# PSMB4, Proteasome subunit beta type-4, Homo sapiens [P28070] (entries 1 to 295 of 1181)

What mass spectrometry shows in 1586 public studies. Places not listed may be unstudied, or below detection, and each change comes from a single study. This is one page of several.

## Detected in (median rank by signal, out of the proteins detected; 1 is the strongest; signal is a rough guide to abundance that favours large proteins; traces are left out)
jejunal enteroids; no. 60 of 6700 (1 study)
jejunal mucosa; no. 68 of 6400 (1 study)
mammary xenograft tumor (Homo sapiens with Mus musculus); no. 120 of 8100 (1 study)
jejunal enterocytes; no. 150 of 6200 (1 study)
IMR-90 cells; no. 210 of 7500 (1 study)
pancreatic cancer cell lines; no. 180 of 3500 (1 study)
143B cells; no. 220 of 4500 (1 study)
hepatic progenitor cells; no. 200 of 3400 (1 study)
HCC827 cells; no. 240 of 4500 (2 studies, 29 to 460)
CD8+ T cell clones; no. 200 of 2800 (1 study)
SNU-387 cells; no. 300 of 6300 (2 studies, 22 to 570)
HEK293A cells; no. 250 of 4400 (1 study)
DU145 cells; no. 310 of 6200 (2 studies, 290 to 320)
vertebral bone marrow; no. 120 of 760 (1 study)
HEK293 Flp-In cells; no. 420 of 8400 (1 study)
iPSC-derived dopaminergic neurons; no. 440 of 8800 (1 study)
stratum corneum; no. 280 of 3500 (1 study)
Flp-In 293 cells; no. 420 of 7700 (1 study)
SaOS-2 cells; no. 360 of 5400 (2 studies, 250 to 480)
hCMEC/D3 cells; no. 370 of 5500 (2 studies, 360 to 380)
LPS141 cells; no. 410 of 6600 (1 study)
QBI-293 cells; no. 440 of 7000 (1 study)
CD8+ CAR-T cells; no. 420 of 6400 (1 study)
epidermis of skin equivalent; no. 320 of 3700 (1 study)
SW1463 cells; no. 500 of 8600 (1 study)
limbal epithelial stem cells; no. 350 of 4100 (1 study)
melanoma; no. 470 of 7300 (3 studies, 440 to 2200)
MDA-MB-415 cells; no. 350 of 4000 (1 study)
HMy2.C1R cells; no. 490 of 7700 (1 study)
Ramos cells; no. 370 of 4500 (5 studies, 260 to 780)
OVCAR-8 cells; no. 440 of 6000 (3 studies, 380 to 1300)
monocyte-derived mature dendritic cells (Homo sapiens with Human alphaherpesvirus 2); no. 350 of 3900 (1 study)
Merkel cell carcinoma xenograft tumor (Homo sapiens with Mus musculus); no. 590 of 11000 (1 study)
lung adenocarcinoma cells; no. 430 of 5600 (3 studies, 240 to 830)
LX-2 cells; no. 500 of 7300 (2 studies, 460 to 530)
hepatocyte-like cells; no. 330 of 3300 (1 study)
CD4+ CAR-T cells; no. 420 of 5100 (1 study)
pluripotent stem cells; no. 440 of 5600 (1 study)
glioma stem cells; no. 510 of 7000 (3 studies, 320 to 660)
trophectoderm-like cells; no. 560 of 8600 (1 study)
olfactory neuroepithelial cells; no. 330 of 2900 (1 study)
seminal plasma; no. 170 of 780 (1 study)
NCI-H2030 cells; no. 460 of 5600 (2 studies, 440 to 480)
dermal microvascular endothelial cells; no. 510 of 6700 (2 studies, 450 to 570)
A1847 cells; no. 420 of 4400 (1 study)
mature monocyte-derived dendritic cells (Homo sapiens with human herpesvirus 1); no. 390 of 3800 (1 study)
PSN1 cells; no. 600 of 8900 (1 study)
prostate cancer cells; no. 540 of 7100 (3 studies, 220 to 1500)
mature monocyte-derived dendritic cells (Homo sapiens with human herpesvirus 2); no. 400 of 3800 (1 study)
teratoma; no. 380 of 3400 (1 study)
neurons; no. 490 of 5800 (1 study)
AML cells; no. 510 of 6000 (3 studies, 510 to 840)
cultured cancer cells; no. 610 of 8300 (1 study)
A431 cells; no. 530 of 6200 (4 studies, 500 to 770)
induced hepatocytes; no. 520 of 5900 (1 study)
GP2d cells; no. 540 of 6200 (1 study)
soleus muscle; no. 470 of 4700 (2 studies, 380 to 560)
monocyte-derived mature dendritic cells (Homo sapiens with Human alphaherpesvirus 1); no. 430 of 3900 (1 study)
mature monocyte-derived dendritic cells; no. 420 of 3800 (1 study)
LS180 cells; no. 720 of 11000 (1 study)
monocyte-derived mature dendritic cells; no. 430 of 3900 (1 study)
medulloblastoma tumor; no. 630 of 8300 (1 study)
rectal cancer; no. 440 of 4000 (1 study)
colon goblet cells; no. 580 of 6800 (1 study)
OV81.2 cells; no. 600 of 7200 (1 study)
HAP1 cells; no. 600 of 7000 (12 studies, middle half 420 to 1600)
neural stem cells; no. 660 of 8400 (2 studies, 640 to 670)
ChiPS4 cells; no. 450 of 3900 (1 study)
SK-MEL-2 cells; no. 590 of 6600 (1 study)
cholangiocytes; no. 630 of 7500 (1 study)
MV4-11 cells; no. 580 of 6300 (6 studies, 280 to 1600)
NCI-H838 cells; no. 410 of 3100 (1 study)
Huh7 xenograft tumor (Homo sapiens with Mus musculus); no. 490 of 4400 (1 study)
double-positive cells; no. 560 of 5800 (1 study)
articular chondrocytes; no. 630 of 7200 (1 study)
vertebra; no. 560 of 5700 (1 study)
skin tumor; no. 600 of 6500 (1 study)
IGROV1 cells; no. 540 of 5200 (1 study)
upper respiratory tract swabs (Homo sapiens with Severe acute respiratory syndrome coronavirus 2); no. 260 of 1200 (1 study)
liver sinusoidal endothelial cells; no. 620 of 6800 (1 study)
MUTZ-3 cells; no. 490 of 4200 (1 study)
skin organoid epidermis; no. 640 of 7100 (1 study)
induced neurons; no. 580 of 5900 (5 studies, 410 to 2600)
Calu-3 cells (Homo sapiens with Severe acute respiratory syndrome coronavirus 2); no. 660 of 7400 (4 studies, 370 to 1700)
1321N1 cells; no. 800 of 11000 (1 study)
Patu-T cells; no. 400 of 2800 (1 study)
A2780 cells; no. 600 of 6100 (4 studies, 310 to 680)
pancreatic stellate cells; no. 500 of 4200 (1 study)
HEL cells; no. 570 of 5500 (1 study)
LP-1 cells; no. 710 of 8100 (1 study)
H1299 cells; no. 670 of 7300 (3 studies, 470 to 980)
anterior lens capsule; no. 580 of 5500 (1 study)
MD55A3 cells; no. 690 of 7700 (1 study)
KURAMOCHI cells; no. 560 of 5100 (1 study)
NCI-H660 cells; no. 770 of 9500 (1 study)
Huh-7 Lunet cells; no. 410 of 2700 (1 study)
H1944 cells; no. 410 of 2700 (1 study)
LNCaP cells; no. 560 of 5000 (8 studies, middle half 490 to 750)
ES-2 cells; no. 550 of 4800 (1 study)
iPSC-derived cortical neurons; no. 590 of 5500 (2 studies, 470 to 710)
SCaBER cells; no. 590 of 5400 (1 study)
lens; no. 240 of 880 (2 studies, 140 to 340)
alveoli; no. 300 of 1400 (1 study)
WM239A cells; no. 680 of 7200 (1 study)
A375R cells; no. 600 of 5600 (1 study)
choroid plexus organoids; no. 640 of 6300 (1 study)
intermediate monocytes; no. 520 of 4100 (1 study)
naive B cells; no. 460 of 3300 (2 studies, 210 to 720)
gingival epithelial cells; no. 270 of 1100 (1 study)
brain endothelial cells; no. 750 of 8500 (1 study)
EGI-1 cells; no. 620 of 5800 (1 study)
endometrial organoids; no. 260 of 1100 (1 study)
HCC1937 cells; no. 520 of 4100 (1 study)
3D bone model; no. 470 of 3300 (1 study)
maternal-fetal contact region; no. 280 of 1200 (1 study)
bone marrow reticulocytes; no. 340 of 1700 (1 study)
SK-N-BE(2) cells; no. 660 of 6600 (2 studies, 350 to 980)
SU.86.86 cells; no. 730 of 7900 (1 study)
HMEC-1 cells; no. 470 of 3300 (1 study)
mobilized peripheral blood CD34+ cells; no. 750 of 8300 (1 study)
BE(2)-C cells; no. 610 of 5400 (2 studies, 230 to 980)
dermal fibroblasts; no. 610 of 5300 (10 studies, middle half 520 to 790)
liver endothelial cells; no. 770 of 8400 (1 study)
A375 cells; no. 620 of 5500 (15 studies, middle half 560 to 800)
Caco-2 cells; no. 570 of 4500 (7 studies, 310 to 890)
SKOV3-IP1 cells; no. 670 of 6300 (1 study)
DAOY cells; no. 650 of 5900 (2 studies, 310 to 990)
iPSC-derived endothelial cells; no. 700 of 6700 (1 study)
Jurkat cells; no. 680 of 6300 (16 studies, middle half 400 to 810)
RPMI-8226 cells; no. 670 of 6200 (2 studies, 380 to 960)
T-REx-293 cells; no. 720 of 7100 (2 studies, 600 to 840)
induced pluripotent stem cells; no. 730 of 7200 (19 studies, middle half 520 to 1000)
cardiac endothelial cells; no. 790 of 8400 (1 study)
colon cancer cells; no. 680 of 6100 (1 study)
HGEK-16 gingival keratinocytes (Homo sapiens with Aggregatibacter actinomycetemcomitans); no. 500 of 3300 (1 study)
left ventricle myocardium; no. 450 of 2700 (2 studies, 360 to 550)
brain organoids (Homo sapiens with Oropouche virus); no. 630 of 5200 (1 study)
triple-negative breast cancer cells; no. 420 of 2300 (1 study)
PC-3 and PC-3M cells; no. 450 of 2600 (1 study)
bone marrow mesenchymal progenitor cells; no. 510 of 3500 (1 study)
pelvis; no. 640 of 5400 (1 study)
Huh1 cells; no. 670 of 5900 (2 studies, 540 to 800)
red blood cells; no. 240 of 760 (5 studies, 150 to 300)
NIH:OVCAR-3 cells; no. 620 of 4900 (1 study)
dermal lymphatic endothelial cells; no. 600 of 4600 (1 study)
iPSC-derived midbrain progenitor cells; no. 720 of 6700 (1 study)
blastocyst; no. 670 of 5800 (1 study)
MEG-01 cells; no. 760 of 7300 (2 studies, 630 to 880)
low-grade serous ovarian cancer cells; no. 520 of 3400 (1 study)
brainstem organoids; no. 490 of 3000 (1 study)
Ewing sarcoma cells; no. 760 of 7300 (1 study)
leukemic stem/progenitor cells; no. 790 of 7800 (1 study)
Panc-1 cells; no. 650 of 5300 (9 studies, middle half 610 to 1300)
HUVEC; no. 690 of 6000 (7 studies, 360 to 1300)
HT-1080 cells; no. 630 of 5000 (5 studies, 380 to 1800)
iPSC-derived cardiomyocyte differentiation culture; no. 590 of 4400 (1 study)
gingival fibroblasts (Homo sapiens with Human alphaherpesvirus 1); no. 640 of 5200 (1 study)
lung endothelial cells; no. 830 of 8500 (1 study)
T cells; no. 550 of 3700 (7 studies, 150 to 750)
intracranial artery; no. 180 of 420 (1 study)
SK-N-BE(2)-C cells; no. 620 of 4700 (1 study)
HepG2 cells; no. 700 of 6000 (20 studies, middle half 600 to 1200)
MCF-7 cells; no. 590 of 4200 (35 studies, middle half 470 to 960)
pheochromocytoma cells; no. 550 of 3600 (1 study)
PC-3 cells; no. 690 of 5800 (10 studies, middle half 480 to 930)
HGEK-16 gingival keratinocytes (Homo sapiens with Aggregatibacter aphrophilus with Aggregatibacter actinomycetemcomitans); no. 530 of 3300 (1 study)
2102Ep cells; no. 520 of 3200 (1 study)
head and neck squamous cell carcinoma tumor; no. 880 of 9200 (1 study)
MIA PaCa-2 cells; no. 650 of 5100 (13 studies, middle half 490 to 710)
COR-L24 cells; no. 840 of 8500 (1 study)
small airway; no. 470 of 2600 (1 study)
intrahepatic cholangiocarcinoma cell lines; no. 480 of 2700 (1 study)
Calu-3 cells; no. 800 of 7400 (2 studies, 380 to 1200)
intestinal epithelial cell monolayers; no. 680 of 5500 (1 study)
OMM2.5 cells; no. 540 of 3400 (1 study)
HEK293 cells; no. 680 of 5300 (54 studies, middle half 510 to 1200)
HGEK-16 gingival keratinocytes (Homo sapiens with Aggregatibacter aphrophilus); no. 540 of 3300 (1 study)
iPSC-derived neurons; no. 770 of 6800 (6 studies, 520 to 930)
cytotrophoblast progenitor cells; no. 500 of 2900 (1 study)
H4 neuroglioma cells; no. 550 of 3500 (1 study)
memory T cells; no. 700 of 5500 (1 study)
bone marrow leukemic blasts; no. 440 of 2200 (1 study)
ERα-CALUX cells; no. 650 of 4700 (1 study)
tear fluid; no. 460 of 2400 (7 studies, 280 to 670)
OPM-2 cells; no. 850 of 8100 (1 study)
lymphoma cell lines; no. 900 of 9100 (1 study)
cerebral organoids; no. 700 of 5400 (9 studies, middle half 450 to 860)
SK-MEL-239 cells; no. 650 of 4700 (1 study)
A549 cells (Homo sapiens with Influenza A virus); no. 800 of 7100 (4 studies, 570 to 3000)
conventional CD4+ T cells; no. 520 of 3000 (1 study)
imBMEP-A cells; no. 560 of 3500 (1 study)
NCI-H23 cells; no. 700 of 5400 (2 studies, 690 to 710)
H460 cells; no. 660 of 4800 (2 studies, 570 to 740)
naive T cells; no. 700 of 5400 (1 study)
Huh7 cells (Homo sapiens with Zika virus); no. 410 of 1800 (1 study)
NCI-H1975 cells; no. 710 of 5500 (2 studies, 590 to 820)
retinal pigment epithelium; no. 810 of 7100 (1 study)
nasal epithelium ALI culture (Homo sapiens with Severe acute respiratory syndrome coronavirus 2); no. 630 of 4300 (1 study)
semen; no. 340 of 1300 (2 studies, 180 to 510)
iPSC-derived midbrain dopaminergic neurons; no. 790 of 6800 (2 studies, 750 to 830)
Purkinje cells; no. 560 of 3400 (1 study)
SK-MEL-147 cells; no. 860 of 8000 (1 study)
K562 cells; no. 740 of 5900 (22 studies, middle half 580 to 1200)
OVCAR-3 cells; no. 830 of 7300 (3 studies, 670 to 1300)
A549-ACE2 cells (Homo sapiens with Severe acute respiratory syndrome-related coronavirus); no. 730 of 5700 (1 study)
primary hepatocytes; no. 680 of 4900 (3 studies, 580 to 980)
macrophages; no. 590 of 3600 (2 studies, 570 to 600)
umbilical vein endothelial cells; no. 630 of 4100 (6 studies, 120 to 970)
neuroepithelial stem cells; no. 560 of 3200 (1 study)
HUVEC-CS cells; no. 750 of 5900 (1 study)
regulatory T cells; no. 540 of 3100 (1 study)
CD3+ T cells; no. 540 of 3100 (1 study)
infected red blood cells (Plasmodium falciparum with Homo sapiens); no. 430 of 1900 (1 study)
HK-2 cells; no. 660 of 4600 (2 studies, 480 to 850)
DKFZ-BT40 cells; no. 740 of 5600 (1 study)
KYSE-270 cells; no. 890 of 8300 (1 study)
Huh7 cells (Homo sapiens with Poliovirus); no. 410 of 1800 (1 study)
HFF-1 cells; no. 670 of 4700 (4 studies, 260 to 920)
kidney endothelial cells; no. 900 of 8500 (1 study)
NUGC cells; no. 460 of 2200 (1 study)
blood outgrowth endothelial cells; no. 900 of 8300 (1 study)
293T cells; no. 720 of 5400 (2 studies, 520 to 920)
lung microvascular endothelial cells; no. 660 of 4600 (1 study)
HFF-1 cells (Homo sapiens with Human betaherpesvirus 5); no. 700 of 5100 (1 study)
lymph node perfusate; no. 380 of 1500 (1 study)
2-cell embryo; no. 770 of 6100 (1 study)
ovarian tumor; no. 850 of 7300 (3 studies, 820 to 960)
medulloblastoma; no. 870 of 7700 (2 studies, 610 to 1100)
nasal epithelium ALI culture; no. 650 of 4300 (1 study)
chronic lymphocytic leukemia cells; no. 620 of 3800 (3 studies, 560 to 840)
organotypic epidermis; no. 820 of 6700 (1 study)
colorectal adenoma; no. 720 of 5200 (2 studies, 580 to 870)
hematopoietic stem cells; no. 600 of 3500 (1 study)
ventricular zone; no. 510 of 2600 (1 study)
SK-HEP-1 cells; no. 610 of 3600 (1 study)
epithelium overlying fibroblastic foci; no. 510 of 2500 (1 study)
CD4+ T cells; no. 730 of 5200 (4 studies, 520 to 2300)
frontal lobe; no. 550 of 3000 (1 study)
SCC61 cells; no. 590 of 3300 (1 study)
pelvis bone marrow; no. 760 of 5500 (1 study)
differentiated neurons; no. 580 of 3200 (1 study)
hESC-derived organoids; no. 870 of 7200 (1 study)
tumor interstitial fluid; no. 490 of 2200 (1 study)
MKN cells; no. 490 of 2200 (1 study)
OECM-1 cells; no. 840 of 6700 (1 study)
THP-1 cells; no. 690 of 4400 (18 studies, middle half 510 to 790)
AC16 cells; no. 830 of 6500 (2 studies, 630 to 1000)
aortic endothelial cells; no. 810 of 6100 (2 studies, 700 to 920)
myospheres; no. 520 of 2500 (1 study)
OVSAHO cells; no. 730 of 5000 (1 study)
A549-ACE2 cells; no. 780 of 5700 (3 studies, 600 to 2100)
NT2 cells; no. 810 of 6100 (2 studies, 650 to 980)
enteroids; no. 830 of 6300 (1 study)
MOLT-4 cells; no. 780 of 5600 (2 studies, 640 to 920)
TT cells; no. 940 of 8100 (1 study)
endothelial colony forming cells; no. 960 of 8300 (1 study)
H226 cells; no. 590 of 3100 (1 study)
intestinal organoid monolayers (Homo sapiens with microbial community); no. 840 of 6300 (1 study)
sonicate fluid; no. 450 of 1900 (2 studies, 270 to 640)
bone marrow mesenchymal stromal cells; no. 730 of 4800 (2 studies, 450 to 1000)
K029A cells; no. 860 of 6600 (1 study)
embryonic stem cells; no. 890 of 7100 (6 studies, 380 to 2200)
MCF7-TR cells; no. 590 of 3100 (1 study)
prostate cancer organoids; no. 890 of 7100 (1 study)
293T cells (Homo sapiens with Severe acute respiratory syndrome coronavirus 2); no. 930 of 7600 (1 study)
blood; no. 500 of 2200 (2 studies, 330 to 660)
A673 cells; no. 820 of 5900 (2 studies, 590 to 1100)
RERF-LC-KJ cells; no. 610 of 3300 (1 study)
HEK293T cells; no. 770 of 5200 (47 studies, middle half 600 to 1200)
bile; no. 480 of 2000 (2 studies, 460 to 510)
PNT1A cells; no. 780 of 5300 (1 study)
A549-ACE2 cells (Homo sapiens with Severe acute respiratory syndrome coronavirus 2); no. 810 of 5700 (3 studies, 790 to 2000)
HGEK-16 gingival keratinocytes; no. 600 of 3100 (1 study)
H1975 cells; no. 590 of 3000 (1 study)
BJ-5ta cells; no. 860 of 6400 (1 study)
SK-OV-3 cells; no. 680 of 3900 (5 studies, 580 to 1400)
RKO cells; no. 790 of 5200 (9 studies, middle half 560 to 1100)
skin-derived mast cells; no. 690 of 4100 (1 study)
patient-derived tumoroids; no. 890 of 6600 (1 study)
hepatic stellate cells; no. 870 of 6400 (1 study)
transplanted colon organoids; no. 750 of 4700 (1 study)
brain microvascular endothelial cells; no. 760 of 4900 (5 studies, 400 to 800)
HSC-6 cells; no. 620 of 3200 (1 study)
LGG275 astrocytoma cells; no. 800 of 5300 (1 study)
lung tumor; no. 760 of 4700 (5 studies, 550 to 820)
ABC-1 cells; no. 640 of 3300 (1 study)
MDA-MB-468 cells; no. 830 of 5600 (5 studies, 580 to 1200)
CD8+ T cells; no. 540 of 2400 (4 studies, 220 to 650)
colon submucosa/wall; no. 610 of 3000 (1 study)
granulosa cells; no. 700 of 4000 (4 studies, 500 to 890)
LN-229 cells; no. 600 of 2900 (1 study)
OE19 cells; no. 640 of 3200 (1 study)
HepAD38 cells; no. 740 of 4400 (1 study)
gastric tumor tissue immune cells; no. 450 of 1600 (1 study)
monocyte-derived macrophages; no. 740 of 4300 (9 studies, middle half 630 to 900)